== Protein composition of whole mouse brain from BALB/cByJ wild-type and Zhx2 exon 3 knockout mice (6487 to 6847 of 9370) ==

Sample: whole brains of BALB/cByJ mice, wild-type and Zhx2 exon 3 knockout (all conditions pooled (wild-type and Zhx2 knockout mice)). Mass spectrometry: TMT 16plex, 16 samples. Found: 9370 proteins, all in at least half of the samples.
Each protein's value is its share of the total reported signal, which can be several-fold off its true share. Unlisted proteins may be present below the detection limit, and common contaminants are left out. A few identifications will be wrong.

{"rank": 6487, "gene": "Prelid3a", "share (ppm)": 11}
{"rank": 6488, "gene": "Fam133b", "share (ppm)": 11}
{"rank": 6489, "gene": "Crybb1", "share (ppm)": 11}
{"rank": 6490, "gene": "Rab37", "share (ppm)": 11}
{"rank": 6491, "gene": "Mme", "share (ppm)": 11}
{"rank": 6492, "gene": "Pcnx3", "share (ppm)": 11}
{"rank": 6493, "gene": "Pop4", "share (ppm)": 11}
{"rank": 6494, "gene": "Rnasel", "share (ppm)": 11}
{"rank": 6495, "gene": "Bicra", "share (ppm)": 11}
{"rank": 6496, "gene": "Cggbp1", "share (ppm)": 11}
{"rank": 6497, "gene": "Otof", "share (ppm)": 11}
{"rank": 6498, "gene": "Mtrf1l", "share (ppm)": 11}
{"rank": 6499, "gene": "Rfx1", "share (ppm)": 11}
{"rank": 6500, "gene": "Syt9", "share (ppm)": 11}
{"rank": 6501, "gene": "Mga", "share (ppm)": 11}
{"rank": 6502, "gene": "Q80X32", "share (ppm)": 11}
{"rank": 6503, "gene": "Rpusd3", "share (ppm)": 11}
{"rank": 6504, "gene": "Fpgt", "share (ppm)": 11}
{"rank": 6505, "gene": "Tsr1", "share (ppm)": 11}
{"rank": 6506, "gene": "Selenos", "share (ppm)": 11}
{"rank": 6507, "gene": "Kpna2", "share (ppm)": 11}
{"rank": 6508, "gene": "Cetn3", "share (ppm)": 11}
{"rank": 6509, "gene": "Golm1", "share (ppm)": 11}
{"rank": 6510, "gene": "Cers2", "share (ppm)": 11}
{"rank": 6511, "gene": "Pard6a", "share (ppm)": 11}
{"rank": 6512, "gene": "Ptgis", "share (ppm)": 11}
{"rank": 6513, "gene": "Ring1", "share (ppm)": 11}
{"rank": 6514, "gene": "Zc4h2", "share (ppm)": 11}
{"rank": 6515, "gene": "Dis3l", "share (ppm)": 11}
{"rank": 6516, "gene": "Nsrp1", "share (ppm)": 11}
{"rank": 6517, "gene": "Brd1", "share (ppm)": 11}
{"rank": 6518, "gene": "Ptprb", "share (ppm)": 11}
{"rank": 6519, "gene": "Kif1c", "share (ppm)": 11}
{"rank": 6520, "gene": "Ttc14", "share (ppm)": 11}
{"rank": 6521, "gene": "Cd34", "share (ppm)": 11}
{"rank": 6522, "gene": "Snx8", "share (ppm)": 11}
{"rank": 6523, "gene": "Gpr108", "share (ppm)": 11}
{"rank": 6524, "gene": "Gdpgp1", "share (ppm)": 11}
{"rank": 6525, "gene": "Nudt7", "share (ppm)": 11}
{"rank": 6526, "gene": "Nsun4", "share (ppm)": 11}
{"rank": 6527, "gene": "Gfra1", "share (ppm)": 11}
{"rank": 6528, "gene": "Rbfox1", "share (ppm)": 11}
{"rank": 6529, "gene": "Bcl11a", "share (ppm)": 11}
{"rank": 6530, "gene": "Xylb", "share (ppm)": 11}
{"rank": 6531, "gene": "Slc9a5", "share (ppm)": 11}
{"rank": 6532, "gene": "Nktr", "share (ppm)": 11}
{"rank": 6533, "gene": "Hmgn3", "share (ppm)": 11}
{"rank": 6534, "gene": "Cdh22", "share (ppm)": 11}
{"rank": 6535, "gene": "Wls", "share (ppm)": 11}
{"rank": 6536, "gene": "Eml3", "share (ppm)": 11}
{"rank": 6537, "gene": "Slc9a8", "share (ppm)": 11}
{"rank": 6538, "gene": "Magee1", "share (ppm)": 11}
{"rank": 6539, "gene": "Bace1", "share (ppm)": 11}
{"rank": 6540, "gene": "Plod1", "share (ppm)": 11}
{"rank": 6541, "gene": "Fam193a", "share (ppm)": 11}
{"rank": 6542, "gene": "Foxp1", "share (ppm)": 11}
{"rank": 6543, "gene": "Pon1", "share (ppm)": 11}
{"rank": 6544, "gene": "Senp8", "share (ppm)": 11}
{"rank": 6545, "gene": "Galm", "share (ppm)": 11}
{"rank": 6546, "gene": "Lrrc41", "share (ppm)": 11}
{"rank": 6547, "gene": "Rbms2", "share (ppm)": 11}
{"rank": 6548, "gene": "Tes", "share (ppm)": 11}
{"rank": 6549, "gene": "Man2b2", "share (ppm)": 11}
{"rank": 6550, "gene": "Ttc28", "share (ppm)": 11}
{"rank": 6551, "gene": "Slc35f3", "share (ppm)": 11}
{"rank": 6552, "gene": "Clip4", "share (ppm)": 11}
{"rank": 6553, "gene": "Dph1", "share (ppm)": 11}
{"rank": 6554, "gene": "Sgf29", "share (ppm)": 11}
{"rank": 6555, "gene": "Neurl1", "share (ppm)": 11}
{"rank": 6556, "gene": "Pdyn", "share (ppm)": 11}
{"rank": 6557, "gene": "Ntng2", "share (ppm)": 11}
{"rank": 6558, "gene": "Foxj3", "share (ppm)": 11}
{"rank": 6559, "gene": "Siah1a/Siah1b", "share (ppm)": 11}
{"rank": 6560, "gene": "Alk", "share (ppm)": 11}
{"rank": 6561, "gene": "Noc3l", "share (ppm)": 11}
{"rank": 6562, "gene": "Trim26", "share (ppm)": 11}
{"rank": 6563, "gene": "Scgn", "share (ppm)": 11}
{"rank": 6564, "gene": "Syk", "share (ppm)": 11}
{"rank": 6565, "gene": "Q9CRW3", "share (ppm)": 11}
{"rank": 6566, "gene": "Mindy3", "share (ppm)": 11}
{"rank": 6567, "gene": "Slc7a6os", "share (ppm)": 11}
{"rank": 6568, "gene": "Rfc1", "share (ppm)": 11}
{"rank": 6569, "gene": "Pecam1", "share (ppm)": 11}
{"rank": 6570, "gene": "Dnaaf5", "share (ppm)": 11}
{"rank": 6571, "gene": "Dcun1d2", "share (ppm)": 11}
{"rank": 6572, "gene": "Snx24", "share (ppm)": 11}
{"rank": 6573, "gene": "Tmem151a", "share (ppm)": 11}
{"rank": 6574, "gene": "Mical2", "share (ppm)": 11}
{"rank": 6575, "gene": "Lrfn3", "share (ppm)": 11}
{"rank": 6576, "gene": "Alkbh8", "share (ppm)": 11}
{"rank": 6577, "gene": "Zfyve28", "share (ppm)": 11}
{"rank": 6578, "gene": "Ano4", "share (ppm)": 11}
{"rank": 6579, "gene": "TCAIM", "share (ppm)": 11}
{"rank": 6580, "gene": "Dhtkd1", "share (ppm)": 11}
{"rank": 6581, "gene": "Sobp", "share (ppm)": 11}
{"rank": 6582, "gene": "Slc39a7", "share (ppm)": 11}
{"rank": 6583, "gene": "Fbxo30", "share (ppm)": 11}
{"rank": 6584, "gene": "Rnf13", "share (ppm)": 11}
{"rank": 6585, "gene": "Ajap1", "share (ppm)": 11}
{"rank": 6586, "gene": "Eif4ebp2", "share (ppm)": 11}
{"rank": 6587, "gene": "Cutc", "share (ppm)": 11}
{"rank": 6588, "gene": "Nat2", "share (ppm)": 11}
{"rank": 6589, "gene": "Rab11fip1", "share (ppm)": 11}
{"rank": 6590, "gene": "Mrps16", "share (ppm)": 10}
{"rank": 6591, "gene": "Cdip1", "share (ppm)": 10}
{"rank": 6592, "gene": "Ndn", "share (ppm)": 10}
{"rank": 6593, "gene": "Igfbp5", "share (ppm)": 10}
{"rank": 6594, "gene": "Cd44", "share (ppm)": 10}
{"rank": 6595, "gene": "Meis2", "share (ppm)": 10}
{"rank": 6596, "gene": "Zgpat", "share (ppm)": 10}
{"rank": 6597, "gene": "Uxs1", "share (ppm)": 10}
{"rank": 6598, "gene": "Plgrkt", "share (ppm)": 10}
{"rank": 6599, "gene": "Gtf2h1", "share (ppm)": 10}
{"rank": 6600, "gene": "Znf24", "share (ppm)": 10}
{"rank": 6601, "gene": "Cdkal1", "share (ppm)": 10}
{"rank": 6602, "gene": "Megf8", "share (ppm)": 10}
{"rank": 6603, "gene": "Bop1", "share (ppm)": 10}
{"rank": 6604, "gene": "Rgcc", "share (ppm)": 10}
{"rank": 6605, "gene": "Mtrf1", "share (ppm)": 10}
{"rank": 6606, "gene": "Fads1", "share (ppm)": 10}
{"rank": 6607, "gene": "Nicol1", "share (ppm)": 10}
{"rank": 6608, "gene": "Rab11fip4", "share (ppm)": 10}
{"rank": 6609, "gene": "Chuk", "share (ppm)": 10}
{"rank": 6610, "gene": "Chadl", "share (ppm)": 10}
{"rank": 6611, "gene": "Kat5", "share (ppm)": 10}
{"rank": 6612, "gene": "Rpusd4", "share (ppm)": 10}
{"rank": 6613, "gene": "Unkl", "share (ppm)": 10}
{"rank": 6614, "gene": "Bap1", "share (ppm)": 10}
{"rank": 6615, "gene": "Shb", "share (ppm)": 10}
{"rank": 6616, "gene": "Ipo8", "share (ppm)": 10}
{"rank": 6617, "gene": "Bex2", "share (ppm)": 10}
{"rank": 6618, "gene": "Ift25", "share (ppm)": 10}
{"rank": 6619, "gene": "Ints2", "share (ppm)": 10}
{"rank": 6620, "gene": "Nsa2", "share (ppm)": 10}
{"rank": 6621, "gene": "Rhoc", "share (ppm)": 10}
{"rank": 6622, "gene": "St8sia1", "share (ppm)": 10}
{"rank": 6623, "gene": "Snx11", "share (ppm)": 10}
{"rank": 6624, "gene": "Vstm2l", "share (ppm)": 10}
{"rank": 6625, "gene": "Rtp2", "share (ppm)": 10}
{"rank": 6626, "gene": "Tdp1", "share (ppm)": 10}
{"rank": 6627, "gene": "Orc2", "share (ppm)": 10}
{"rank": 6628, "gene": "Derpc", "share (ppm)": 10}
{"rank": 6629, "gene": "Thumpd2", "share (ppm)": 10}
{"rank": 6630, "gene": "Serpinf1", "share (ppm)": 10}
{"rank": 6631, "gene": "Npr1", "share (ppm)": 10}
{"rank": 6632, "gene": "Aldh1a7", "share (ppm)": 10}
{"rank": 6633, "gene": "Fem1aa", "share (ppm)": 10}
{"rank": 6634, "gene": "Glra3/Glra4", "share (ppm)": 10}
{"rank": 6635, "gene": "Pknox2", "share (ppm)": 10}
{"rank": 6636, "gene": "Vtn", "share (ppm)": 10}
{"rank": 6637, "gene": "Shc2", "share (ppm)": 10}
{"rank": 6638, "gene": "Fgf13", "share (ppm)": 10}
{"rank": 6639, "gene": "Mphosph6", "share (ppm)": 10}
{"rank": 6640, "gene": "Ppp4r3b", "share (ppm)": 10}
{"rank": 6641, "gene": "Slc38a2", "share (ppm)": 10}
{"rank": 6642, "gene": "Eed", "share (ppm)": 10}
{"rank": 6643, "gene": "Srd5a3", "share (ppm)": 10}
{"rank": 6644, "gene": "Trim35", "share (ppm)": 10}
{"rank": 6645, "gene": "Nudt15", "share (ppm)": 10}
{"rank": 6646, "gene": "Usf1", "share (ppm)": 10}
{"rank": 6647, "gene": "Trp53i11", "share (ppm)": 10}
{"rank": 6648, "gene": "Mboat7", "share (ppm)": 10}
{"rank": 6649, "gene": "Fem1b", "share (ppm)": 10}
{"rank": 6650, "gene": "Atrip", "share (ppm)": 10}
{"rank": 6651, "gene": "Edrf1", "share (ppm)": 10}
{"rank": 6652, "gene": "Cibar1", "share (ppm)": 10}
{"rank": 6653, "gene": "Wdsub1", "share (ppm)": 10}
{"rank": 6654, "gene": "Ssh1", "share (ppm)": 10}
{"rank": 6655, "gene": "Slc38a1", "share (ppm)": 10}
{"rank": 6656, "gene": "Pggt1b", "share (ppm)": 10}
{"rank": 6657, "gene": "Kansl3", "share (ppm)": 10}
{"rank": 6658, "gene": "Cd63", "share (ppm)": 10}
{"rank": 6659, "gene": "Fam114a1", "share (ppm)": 10}
{"rank": 6660, "gene": "Mapk4", "share (ppm)": 10}
{"rank": 6661, "gene": "Vezt", "share (ppm)": 10}
{"rank": 6662, "gene": "Ptcd2", "share (ppm)": 10}
{"rank": 6663, "gene": "Ddx56", "share (ppm)": 10}
{"rank": 6664, "gene": "Tut4", "share (ppm)": 10}
{"rank": 6665, "gene": "Ggact", "share (ppm)": 10}
{"rank": 6666, "gene": "Syne3", "share (ppm)": 10}
{"rank": 6667, "gene": "Q8C5K5", "share (ppm)": 10}
{"rank": 6668, "gene": "Ddx28", "share (ppm)": 10}
{"rank": 6669, "gene": "Auts2", "share (ppm)": 10}
{"rank": 6670, "gene": "Ier3ip1", "share (ppm)": 10}
{"rank": 6671, "gene": "Naa30", "share (ppm)": 10}
{"rank": 6672, "gene": "Vasn", "share (ppm)": 10}
{"rank": 6673, "gene": "Lpcat2", "share (ppm)": 10}
{"rank": 6674, "gene": "Fbxo11", "share (ppm)": 10}
{"rank": 6675, "gene": "Vip", "share (ppm)": 10}
{"rank": 6676, "gene": "Bcl9l", "share (ppm)": 10}
{"rank": 6677, "gene": "Lrch4", "share (ppm)": 10}
{"rank": 6678, "gene": "Gtpbp3", "share (ppm)": 10}
{"rank": 6679, "gene": "Ibtk", "share (ppm)": 10}
{"rank": 6680, "gene": "Fam210b", "share (ppm)": 10}
{"rank": 6681, "gene": "Rpia", "share (ppm)": 10}
{"rank": 6682, "gene": "Idnk", "share (ppm)": 10}
{"rank": 6683, "gene": "Phf21a", "share (ppm)": 10}
{"rank": 6684, "gene": "Fam241b", "share (ppm)": 10}
{"rank": 6685, "gene": "Hcn3", "share (ppm)": 10}
{"rank": 6686, "gene": "Znf800", "share (ppm)": 10}
{"rank": 6687, "gene": "Arl13b", "share (ppm)": 10}
{"rank": 6688, "gene": "Dph6", "share (ppm)": 10}
{"rank": 6689, "gene": "Gbp3", "share (ppm)": 10}
{"rank": 6690, "gene": "Nphp4", "share (ppm)": 10}
{"rank": 6691, "gene": "Uqcc4", "share (ppm)": 10}
{"rank": 6692, "gene": "Lrrc14", "share (ppm)": 10}
{"rank": 6693, "gene": "Dlc1", "share (ppm)": 9.9}
{"rank": 6694, "gene": "Recql5", "share (ppm)": 9.9}
{"rank": 6695, "gene": "Ints14", "share (ppm)": 9.9}
{"rank": 6696, "gene": "Pofut1", "share (ppm)": 9.9}
{"rank": 6697, "gene": "Pdcd2", "share (ppm)": 9.9}
{"rank": 6698, "gene": "Arhgef4", "share (ppm)": 9.9}
{"rank": 6699, "gene": "Stat6", "share (ppm)": 9.9}
{"rank": 6700, "gene": "Fxyd7", "share (ppm)": 9.9}
{"rank": 6701, "gene": "Lancl3", "share (ppm)": 9.9}
{"rank": 6702, "gene": "Nucks1", "share (ppm)": 9.9}
{"rank": 6703, "gene": "Ints10", "share (ppm)": 9.9}
{"rank": 6704, "gene": "Grcc10", "share (ppm)": 9.9}
{"rank": 6705, "gene": "Rcan3", "share (ppm)": 9.9}
{"rank": 6706, "gene": "Trip10", "share (ppm)": 9.9}
{"rank": 6707, "gene": "Btbd9", "share (ppm)": 9.9}
{"rank": 6708, "gene": "Gtf2h2", "share (ppm)": 9.9}
{"rank": 6709, "gene": "Mrpl30", "share (ppm)": 9.9}
{"rank": 6710, "gene": "Tmeff1", "share (ppm)": 9.9}
{"rank": 6711, "gene": "Wdr74", "share (ppm)": 9.9}
{"rank": 6712, "gene": "Carnmt1", "share (ppm)": 9.9}
{"rank": 6713, "gene": "Ube2b", "share (ppm)": 9.9}
{"rank": 6714, "gene": "Etnk1", "share (ppm)": 9.9}
{"rank": 6715, "gene": "Kcnd1", "share (ppm)": 9.9}
{"rank": 6716, "gene": "Amer3", "share (ppm)": 9.8}
{"rank": 6717, "gene": "Phykpl", "share (ppm)": 9.8}
{"rank": 6718, "gene": "Exosc6", "share (ppm)": 9.8}
{"rank": 6719, "gene": "Zeb2", "share (ppm)": 9.8}
{"rank": 6720, "gene": "Nfyc", "share (ppm)": 9.8}
{"rank": 6721, "gene": "Dnph1", "share (ppm)": 9.8}
{"rank": 6722, "gene": "Ubxn8", "share (ppm)": 9.8}
{"rank": 6723, "gene": "Tyw5", "share (ppm)": 9.8}
{"rank": 6724, "gene": "Utp18", "share (ppm)": 9.8}
{"rank": 6725, "gene": "Pdlim2", "share (ppm)": 9.8}
{"rank": 6726, "gene": "Tspoap1", "share (ppm)": 9.8}
{"rank": 6727, "gene": "Nphp1", "share (ppm)": 9.8}
{"rank": 6728, "gene": "Pnpla7", "share (ppm)": 9.8}
{"rank": 6729, "gene": "Mmgt1", "share (ppm)": 9.8}
{"rank": 6730, "gene": "Aldh3a1", "share (ppm)": 9.8}
{"rank": 6731, "gene": "Atp13a4", "share (ppm)": 9.8}
{"rank": 6732, "gene": "Dnajc15", "share (ppm)": 9.8}
{"rank": 6733, "gene": "Mbnl1", "share (ppm)": 9.8}
{"rank": 6734, "gene": "Lrrtm3", "share (ppm)": 9.8}
{"rank": 6735, "gene": "Ovca2", "share (ppm)": 9.8}
{"rank": 6736, "gene": "Gtf3c6", "share (ppm)": 9.8}
{"rank": 6737, "gene": "Mtrfr", "share (ppm)": 9.7}
{"rank": 6738, "gene": "Chst2", "share (ppm)": 9.7}
{"rank": 6739, "gene": "Kcnj12", "share (ppm)": 9.7}
{"rank": 6740, "gene": "Slc7a3", "share (ppm)": 9.7}
{"rank": 6741, "gene": "Cpa3", "share (ppm)": 9.7}
{"rank": 6742, "gene": "Oma1", "share (ppm)": 9.7}
{"rank": 6743, "gene": "Stard13", "share (ppm)": 9.7}
{"rank": 6744, "gene": "Apaf1", "share (ppm)": 9.7}
{"rank": 6745, "gene": "Zscan26", "share (ppm)": 9.7}
{"rank": 6746, "gene": "Katnip", "share (ppm)": 9.7}
{"rank": 6747, "gene": "Ric3", "share (ppm)": 9.7}
{"rank": 6748, "gene": "Tatdn3", "share (ppm)": 9.7}
{"rank": 6749, "gene": "Micall2", "share (ppm)": 9.6}
{"rank": 6750, "gene": "Ca5b", "share (ppm)": 9.6}
{"rank": 6751, "gene": "Rusc2", "share (ppm)": 9.6}
{"rank": 6752, "gene": "Kcnip3", "share (ppm)": 9.6}
{"rank": 6753, "gene": "Sh3rf3", "share (ppm)": 9.6}
{"rank": 6754, "gene": "Gpbp1", "share (ppm)": 9.6}
{"rank": 6755, "gene": "Lrtm2", "share (ppm)": 9.6}
{"rank": 6756, "gene": "St8sia5", "share (ppm)": 9.6}
{"rank": 6757, "gene": "Pla2g15", "share (ppm)": 9.6}
{"rank": 6758, "gene": "Gpc5", "share (ppm)": 9.6}
{"rank": 6759, "gene": "Plcg2", "share (ppm)": 9.5}
{"rank": 6760, "gene": "Wbp4", "share (ppm)": 9.5}
{"rank": 6761, "gene": "Ube2q2", "share (ppm)": 9.5}
{"rank": 6762, "gene": "Rora", "share (ppm)": 9.5}
{"rank": 6763, "gene": "Slc17a5", "share (ppm)": 9.5}
{"rank": 6764, "gene": "Sowaha", "share (ppm)": 9.5}
{"rank": 6765, "gene": "Serpina6", "share (ppm)": 9.5}
{"rank": 6766, "gene": "Eif2s3y", "share (ppm)": 9.5}
{"rank": 6767, "gene": "Prkrip1", "share (ppm)": 9.5}
{"rank": 6768, "gene": "Pdgfra", "share (ppm)": 9.5}
{"rank": 6769, "gene": "Trmt9b", "share (ppm)": 9.5}
{"rank": 6770, "gene": "Sil1", "share (ppm)": 9.5}
{"rank": 6771, "gene": "P03987", "share (ppm)": 9.5}
{"rank": 6772, "gene": "Prrt1", "share (ppm)": 9.5}
{"rank": 6773, "gene": "Qsox1", "share (ppm)": 9.4}
{"rank": 6774, "gene": "Gla", "share (ppm)": 9.4}
{"rank": 6775, "gene": "Tmem266", "share (ppm)": 9.4}
{"rank": 6776, "gene": "Mettl9", "share (ppm)": 9.4}
{"rank": 6777, "gene": "C2cd3", "share (ppm)": 9.4}
{"rank": 6778, "gene": "Cdk9", "share (ppm)": 9.4}
{"rank": 6779, "gene": "Tgoln1/Tgoln2", "share (ppm)": 9.4}
{"rank": 6780, "gene": "Tmem119", "share (ppm)": 9.4}
{"rank": 6781, "gene": "Snx33", "share (ppm)": 9.4}
{"rank": 6782, "gene": "Xxylt1", "share (ppm)": 9.4}
{"rank": 6783, "gene": "Rell1", "share (ppm)": 9.4}
{"rank": 6784, "gene": "Zhx1", "share (ppm)": 9.4}
{"rank": 6785, "gene": "Minar2", "share (ppm)": 9.4}
{"rank": 6786, "gene": "Esam", "share (ppm)": 9.4}
{"rank": 6787, "gene": "Rimkla", "share (ppm)": 9.4}
{"rank": 6788, "gene": "Mrc2", "share (ppm)": 9.4}
{"rank": 6789, "gene": "Metap1d", "share (ppm)": 9.4}
{"rank": 6790, "gene": "Rnf141", "share (ppm)": 9.3}
{"rank": 6791, "gene": "Znf865", "share (ppm)": 9.3}
{"rank": 6792, "gene": "Zfp37", "share (ppm)": 9.3}
{"rank": 6793, "gene": "Radil", "share (ppm)": 9.3}
{"rank": 6794, "gene": "Sowahb", "share (ppm)": 9.3}
{"rank": 6795, "gene": "Gcfc2", "share (ppm)": 9.3}
{"rank": 6796, "gene": "Ifnar2", "share (ppm)": 9.3}
{"rank": 6797, "gene": "Fastkd5", "share (ppm)": 9.3}
{"rank": 6798, "gene": "Rhoq", "share (ppm)": 9.3}
{"rank": 6799, "gene": "Lgals3", "share (ppm)": 9.3}
{"rank": 6800, "gene": "Qtrt1", "share (ppm)": 9.3}
{"rank": 6801, "gene": "Mrps2", "share (ppm)": 9.3}
{"rank": 6802, "gene": "Cdk5rap2", "share (ppm)": 9.3}
{"rank": 6803, "gene": "Cant1", "share (ppm)": 9.3}
{"rank": 6804, "gene": "Ttyh3", "share (ppm)": 9.3}
{"rank": 6805, "gene": "Jagn1", "share (ppm)": 9.3}
{"rank": 6806, "gene": "Rgl3", "share (ppm)": 9.3}
{"rank": 6807, "gene": "Slc2a13", "share (ppm)": 9.2}
{"rank": 6808, "gene": "Mfsd4a", "share (ppm)": 9.2}
{"rank": 6809, "gene": "Tyw1", "share (ppm)": 9.2}
{"rank": 6810, "gene": "Stk11ip", "share (ppm)": 9.2}
{"rank": 6811, "gene": "Fxn", "share (ppm)": 9.2}
{"rank": 6812, "gene": "Fcgr1", "share (ppm)": 9.2}
{"rank": 6813, "gene": "Tesk1", "share (ppm)": 9.2}
{"rank": 6814, "gene": "Ccser1", "share (ppm)": 9.2}
{"rank": 6815, "gene": "Stx3", "share (ppm)": 9.2}
{"rank": 6816, "gene": "Taf5l", "share (ppm)": 9.2}
{"rank": 6817, "gene": "Slc5a3", "share (ppm)": 9.2}
{"rank": 6818, "gene": "Zbtb7a", "share (ppm)": 9.2}
{"rank": 6819, "gene": "Ndc1", "share (ppm)": 9.2}
{"rank": 6820, "gene": "Arl10", "share (ppm)": 9.2}
{"rank": 6821, "gene": "Slit3", "share (ppm)": 9.2}
{"rank": 6822, "gene": "Ubac2", "share (ppm)": 9.2}
{"rank": 6823, "gene": "Mrpl23", "share (ppm)": 9.2}
{"rank": 6824, "gene": "Wdr3", "share (ppm)": 9.2}
{"rank": 6825, "gene": "Abtb2", "share (ppm)": 9.2}
{"rank": 6826, "gene": "Taf12", "share (ppm)": 9.2}
{"rank": 6827, "gene": "Usp12", "share (ppm)": 9.2}
{"rank": 6828, "gene": "Xk", "share (ppm)": 9.2}
{"rank": 6829, "gene": "Vcpkmt", "share (ppm)": 9.2}
{"rank": 6830, "gene": "Ift46", "share (ppm)": 9.2}
{"rank": 6831, "gene": "Rab3il1", "share (ppm)": 9.2}
{"rank": 6832, "gene": "Antkmt", "share (ppm)": 9.2}
{"rank": 6833, "gene": "Polr2l", "share (ppm)": 9.1}
{"rank": 6834, "gene": "Tmem131", "share (ppm)": 9.1}
{"rank": 6835, "gene": "Rnpc3", "share (ppm)": 9.1}
{"rank": 6836, "gene": "Chd1l", "share (ppm)": 9.1}
{"rank": 6837, "gene": "Snx29", "share (ppm)": 9.1}
{"rank": 6838, "gene": "Zfyve21", "share (ppm)": 9.1}
{"rank": 6839, "gene": "Pdf", "share (ppm)": 9.1}
{"rank": 6840, "gene": "Dguok", "share (ppm)": 9.1}
{"rank": 6841, "gene": "Pla2g4e", "share (ppm)": 9.1}
{"rank": 6842, "gene": "Borcs8", "share (ppm)": 9.1}
{"rank": 6843, "gene": "Gabarapl1/Gabarap", "share (ppm)": 9.1}
{"rank": 6844, "gene": "Acot8", "share (ppm)": 9.1}
{"rank": 6845, "gene": "Chdh", "share (ppm)": 9.1}
{"rank": 6846, "gene": "Lrfn2", "share (ppm)": 9.1}
{"rank": 6847, "gene": "Mxra8", "share (ppm)": 9.1}